## RRM domain-containing protein (LOC100814743) in Glycine max [A0A0R4J3N9]

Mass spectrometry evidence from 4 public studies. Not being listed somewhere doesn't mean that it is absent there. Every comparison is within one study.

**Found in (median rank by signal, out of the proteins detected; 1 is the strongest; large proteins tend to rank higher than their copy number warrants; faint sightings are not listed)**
  radicle	no. 1300 of 3100 (1 study)
  root	no. 2000 of 5500 (1 study)
  alternative protein food	no. 2100 of 4300 (1 study)
  leaf	no. 3600 of 7200 (1 study)